Title: PRM3 – Pheromone-regulated membrane protein 3 in Saccharomyces cerevisiae [Q08931]

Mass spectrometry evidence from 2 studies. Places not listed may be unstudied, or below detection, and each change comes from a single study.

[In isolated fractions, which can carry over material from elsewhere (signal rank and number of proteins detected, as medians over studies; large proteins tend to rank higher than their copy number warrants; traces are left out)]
- cultured cells, chromatin: rank 330 of 4000 (1 study)

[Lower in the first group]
- Zeocin vs untreated, in wild-type cells — chromatin fraction of alpha-factor G1-arrested Saccharomyces cerevisiae cells — 2x (n=3)
- Zeocin vs untreated, in wild-type cells — whole-cell extract of alpha-factor G1-arrested Saccharomyces cerevisiae cells — 1.4x (n=3)
- Zeocin vs untreated, in arp8 deletion cells — whole-cell extract of alpha-factor G1-arrested Saccharomyces cerevisiae cells — 1.6x (n=3)
- Zeocin vs untreated, in nhp6a nhp6b double deletion cells — whole-cell extract of alpha-factor G1-arrested Saccharomyces cerevisiae cells — 1.5x (n=3)
- nocodazole mitotic arrest (90 min) vs early S-phase (30 min) after release from G1 — W303 Saccharomyces cerevisiae cells synchronized in G1 with alpha factor and released — 1.7x (n=3)